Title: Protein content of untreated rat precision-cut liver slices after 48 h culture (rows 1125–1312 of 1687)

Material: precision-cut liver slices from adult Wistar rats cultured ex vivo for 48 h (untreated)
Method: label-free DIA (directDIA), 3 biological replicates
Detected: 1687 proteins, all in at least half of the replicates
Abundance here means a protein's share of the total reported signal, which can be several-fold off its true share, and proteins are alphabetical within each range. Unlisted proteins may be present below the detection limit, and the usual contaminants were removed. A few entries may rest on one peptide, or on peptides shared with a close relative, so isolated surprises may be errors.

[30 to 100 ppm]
Abcg2 (Broad substrate specificity ATP-binding cassette transporter ABCG2)
Acot12 (Acetyl-coenzyme A thioesterase)
Acot7 (Cytosolic acyl coenzyme A thioester hydrolase)
Acta2 (Actin, aortic smooth muscle)
Actr2 (Actin-related protein 2)
Adi1 (Acireductone dioxygenase)
Afdn (Afadin)
Agt (Angiotensinogen)
Akr1b7 (Aldo-keto reductase family 1 member B7)
Akr1e2 (1,5-anhydro-D-fructose reductase)
Alcam (CD166 antigen)
Aldh1a7 (Aldehyde dehydrogenase, cytosolic 1)
Anp32a (Acidic leucine-rich nuclear phosphoprotein 32 family member A)
Anxa1 (Annexin A1)
Apcs (Serum amyloid P-component)
Apex1 (DNA repair nuclease/redox regulator APEX1)
Arfgap2 (ADP-ribosylation factor GTPase-activating protein 2)
Arl1 (ADP-ribosylation factor-like protein 1)
Arl6ip5 (PRA1 family protein 3)
Arl8b (ADP-ribosylation factor-like protein 8B)
Asah1 (Acid ceramidase)
Atad1 (Outer mitochondrial transmembrane helix translocase)
Atp5mpl (ATP synthase subunit ATP5MPL, mitochondrial)
Atxn10 (Ataxin-10)
B0BNC9 (Quinone oxidoreductase-like protein 2)
Bid (BH3-interacting domain death agonist)
C4bpa (C4b-binding protein alpha chain)
Ca5a (Carbonic anhydrase 5A, mitochondrial)
Capg (Macrophage-capping protein)
Capn2 (Calpain-2 catalytic subunit)
Carhsp1 (Calcium-regulated heat stable protein 1)
Ccdc51 (Mitochondrial potassium channel)
Cdc37 (Hsp90 co-chaperone Cdc37)
Cdh1 (Cadherin-1)
Cdh2 (Cadherin-2)
Cdk5rap3 (CDK5 regulatory subunit-associated protein 3)
Clic1 (Chloride intracellular channel protein 1)
Clpx (ATP-dependent clpX-like chaperone, mitochondrial)
Clta (Clathrin light chain A)
Cnn3 (Calponin-3)
Cnp (2',3'-cyclic-nucleotide 3'-phosphodiesterase)
Col1a2 (Collagen alpha-2(I) chain)
Copg2 (Coatomer subunit gamma-2)
Coq3 (Ubiquinone biosynthesis O-methyltransferase, mitochondrial)
Cpne1 (Copine-1)
Csde1 (Cold shock domain-containing protein E1)
Csk (Tyrosine-protein kinase CSK)
Cstb (Cystatin-B)
Cyp2b1/Cyp2b2 (Cytochrome P450 2B1)
Cyp2j3 (Cytochrome P450 2J3)
Cyp4a10 (Cytochrome P450 4A10)
Dhrs7b (Dehydrogenase/reductase SDR family member 7B)
Dlg1 (Disks large homolog 1)
Dpep1 (Dipeptidase 1)
Efhd2 (EF-hand domain-containing protein D2)
Eif2s3 (Eukaryotic translation initiation factor 2 subunit 3, X-linked)
Eif3g (Eukaryotic translation initiation factor 3 subunit G)
Eif3h (Eukaryotic translation initiation factor 3 subunit H)
Elob (Elongin-B)
Emc8 (ER membrane protein complex subunit 8)
Eml2 (Echinoderm microtubule-associated protein-like 2)
Erap1 (Endoplasmic reticulum aminopeptidase 1)
Ermp1 (Endoplasmic reticulum metallopeptidase 1)
F10 (Coagulation factor X)
Fads2 (Acyl-CoA 6-desaturase)
Fam162a (Protein FAM162A)
Fetub (Fetuin-B)
Fis1 (Mitochondrial fission 1 protein)
Flot2 (Flotillin-2)
Galt (Galactose-1-phosphate uridylyltransferase)
Gbp2 (Guanylate-binding protein 2)
Gfpt1 (Glutamine--fructose-6-phosphate aminotransferase [isomerizing] 1)
Gnai3 (Guanine nucleotide-binding protein G(i) subunit alpha-3)
Gnas (Guanine nucleotide-binding protein G(s) subunit alpha isoforms short)
Gnb1 (Guanine nucleotide-binding protein G(I)/G(S)/G(T) subunit beta-1)
Gpam (Glycerol-3-phosphate acyltransferase 1, mitochondrial)
Gps1 (COP9 signalosome complex subunit 1)
Gpx4 (Phospholipid hydroperoxide glutathione peroxidase)
Gstt1 (Glutathione S-transferase theta-1)
Gusb (Beta-glucuronidase)
H1-0 (Histone H1.0)
Herc4 (Probable E3 ubiquitin-protein ligase HERC4)
Hexb (Beta-hexosaminidase subunit beta)
Hmox1 (Heme oxygenase 1)
Idh3B (Isocitrate dehydrogenase [NAD] subunit beta, mitochondrial)
Isoc2 (Isochorismatase domain-containing protein 2)
Isyna1 (Inositol-3-phosphate synthase 1)
Itgb3 (Integrin beta-3)
Kdelr1 (ER lumen protein-retaining receptor 1)
Lipa (Lysosomal acid lipase/cholesteryl ester hydrolase)
Lypla2 (Acyl-protein thioesterase 2)
Magoh (Protein mago nashi homolog)
Maip1 (m-AAA protease-interacting protein 1, mitochondrial)
Map2k1 (Dual specificity mitogen-activated protein kinase kinase 1)
Map2k2 (Dual specificity mitogen-activated protein kinase kinase 2)
Map4 (Microtubule-associated protein 4)
Memo1 (Protein MEMO1)
Mri1 (Methylthioribose-1-phosphate isomerase)
Mt-atp8 (ATP synthase F(0) complex subunit 8)
Mt-co1 (Cytochrome c oxidase subunit 1)
Mt-nd1 (NADH-ubiquinone oxidoreductase chain 1)
Mt-nd2 (NADH-ubiquinone oxidoreductase chain 2)
Mt-nd4 (NADH-ubiquinone oxidoreductase chain 4)
Myo1c (Unconventional myosin-Ic)
Napa (Alpha-soluble NSF attachment protein)
Naprt (Nicotinate phosphoribosyltransferase)
Nat1 (Arylamine N-acetyltransferase 1)
Ncstn (Nicastrin)
Ndufb1 (NADH dehydrogenase [ubiquinone] 1 beta subcomplex subunit 1)
Nid2 (Nidogen-2)
Nlrx1 (NLR family member X1)
Nme1 (Nucleoside diphosphate kinase A)
Nop58 (Nucleolar protein 58)
Nudt19 (Acyl-coenzyme A diphosphatase NUDT19)
Ociad1 (OCIA domain-containing protein 1)
Ostf1 (Osteoclast-stimulating factor 1)
Otub1 (Ubiquitin thioesterase OTUB1)
Parva (Alpha-parvin)
Pdcd6 (Programmed cell death protein 6)
Pfkfb1 (6-phosphofructo-2-kinase/fructose-2,6-bisphosphatase 1)
Pfkl (ATP-dependent 6-phosphofructokinase, liver type)
Phyhd1 (Phytanoyl-CoA dioxygenase domain-containing protein 1)
Plaa (Phospholipase A-2-activating protein)
Plbd2 (Putative phospholipase B-like 2)
Polr2e (DNA-directed RNA polymerases I, II, and III subunit RPABC1)
Ppp1cb (Serine/threonine-protein phosphatase PP1-beta catalytic subunit)
Ppt1 (Palmitoyl-protein thioesterase 1)
Prkaa2 (5'-AMP-activated protein kinase catalytic subunit alpha-2)
Pros1 (Vitamin K-dependent protein S)
Prpf19 (Pre-mRNA-processing factor 19)
Prps1 (Ribose-phosphate pyrophosphokinase 1)
Ptms (Parathymosin)
Rab1b (Ras-related protein Rab-1B)
Rab21 (Ras-related protein Rab-21)
Rab9a (Ras-related protein Rab-9A)
Rabggta (Geranylgeranyl transferase type-2 subunit alpha)
Rbmxl1/Rbmxrtl (RNA binding motif protein, X-linked-like-1)
Rdh10 (Retinol dehydrogenase 10)
Rhot2 (Mitochondrial Rho GTPase 2)
Rmdn2 (Regulator of microtubule dynamics protein 2)
Rnpep (Aminopeptidase B)
Rpl21 (Large ribosomal subunit protein eL21)
Rpl37a (Large ribosomal subunit protein eL43)
Rplp2 (Large ribosomal subunit protein P2)
Rusf1 (RUS family member 1)
Ruvbl1 (RuvB-like 1)
Scpep1 (Retinoid-inducible serine carboxypeptidase)
Sdhd (Succinate dehydrogenase [ubiquinone] cytochrome b small subunit, mitochondrial)
Sds (L-serine dehydratase/L-threonine deaminase)
Sec13 (Protein SEC13 homolog)
Sec16b (Protein transport protein Sec16B)
Selenof (Selenoprotein F)
Selenot (Thioredoxin reductase-like selenoprotein T)
Septin7 (Septin-7)
Septin9 (Septin-9)
Serpina10 (Protein Z-dependent protease inhibitor)
Set (Protein SET)
Skp1 (S-phase kinase-associated protein 1)
Slc22a1 (Solute carrier family 22 member 1)
Slc22a7 (Solute carrier family 22 member 7)
Slc25a42 (Mitochondrial coenzyme A transporter SLC25A42)
Snrnp200 (U5 small nuclear ribonucleoprotein 200 kDa helicase)
Snx1 (Sorting nexin-1)
Sqle (Squalene monooxygenase)
Srr (Serine racemase)
Ssbp1 (Single-stranded DNA-binding protein, mitochondrial)
Stim1 (Stromal interaction molecule 1)
Sult1c2a (Sulfotransferase 1C2A)
Sult1e1 (Sulfotransferase 1E1)
Tap1 (Antigen peptide transporter 1)
Tap2 (Antigen peptide transporter 2)
Tbrg4 (FAST kinase domain-containing protein 4)
Thop1 (Thimet oligopeptidase)
Timm13 (Mitochondrial import inner membrane translocase subunit Tim13)
Tmed2 (Transmembrane emp24 domain-containing protein 2)
Tmlhe (Trimethyllysine dioxygenase, mitochondrial)
Tomm40 (Mitochondrial import receptor subunit TOM40 homolog)
Tor1a (Torsin-1A)
Tpt1 (Translationally-controlled tumor protein)
Txndc12 (Thioredoxin domain-containing protein 12)
Uchl3 (Ubiquitin carboxyl-terminal hydrolase isozyme L3)
Ufm1 (Ubiquitin-fold modifier 1)
Ufsp2 (Ufm1-specific protease 2)
Ugt1a7 (UDP-glucuronosyltransferase 1A7)
Vac14 (Protein VAC14 homolog)
Vkorc1l1 (Vitamin K epoxide reductase complex subunit 1-like protein 1)
Vps4a (Vacuolar protein sorting-associated protein 4A)
Xpo1 (Exportin-1)